# wdr77, Methylosome protein WDR77, Xenopus laevis

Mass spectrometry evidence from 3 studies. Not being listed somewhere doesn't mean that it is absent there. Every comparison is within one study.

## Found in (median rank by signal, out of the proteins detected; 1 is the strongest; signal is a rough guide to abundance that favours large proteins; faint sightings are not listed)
• oocytes: #280 of 5100 (1 study)
• animal cap blastomeres: #440 of 740 (1 study)

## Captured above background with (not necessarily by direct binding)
• BioID streptavidin pull-downs from Xenopus laevis stage VI oocytes | CPEB1(6A)-BirA vs BirA alone, both progesterone-treated | 7x (n=2)